**At4g39280 Phenylalanine--tRNA ligase alpha subunit, cytoplasmic in Arabidopsis thaliana**

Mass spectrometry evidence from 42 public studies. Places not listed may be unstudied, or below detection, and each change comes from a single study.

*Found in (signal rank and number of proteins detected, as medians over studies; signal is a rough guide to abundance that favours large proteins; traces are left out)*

- embryo — #360 of 1900 (1 study)
- seed — #1300 of 7800 (1 study)
- cell suspension culture — #1000 of 4800 (1 study)
- mature pollen — #1300 of 3700 (1 study)
- seedling — #1500 of 4700 (15 studies, middle half 1200 to 2100)
- whole plant — #1600 of 4600 (5 studies, 1200 to 1800)
- dry seed — #1400 of 2800 (1 study)
- shoot — #1700 of 4100 (4 studies, 1300 to 2900)
- root — #2200 of 6600 (5 studies, 1000 to 4500)
- leaf epidermis — #1800 of 3700 (1 study)
- cultured cells — #1800 of 3500 (3 studies, 1500 to 1900)
- leaf — #1900 of 3200 (3 studies, 970 to 2600)
- rosette — #2100 of 3800 (3 studies, 1200 to 2300)
- leaf epidermis (Arabidopsis thaliana with Fusarium graminearum) — #2500 of 3600 (1 study)

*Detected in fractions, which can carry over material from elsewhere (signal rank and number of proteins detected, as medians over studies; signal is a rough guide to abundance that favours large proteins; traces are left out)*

- cell suspension culture, soluble fraction — #760 of 6000 (1 study)
- hypocotyl, cytosol — #840 of 2900 (1 study)
- seed, monosomes — #1600 of 5900 (1 study)
- seed, polysomes — #1800 of 6400 (1 study)

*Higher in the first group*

- carbon starvation vs control with carbon, in atg5 knockout — Arabidopsis thaliana plants — 1.6-fold (n=4)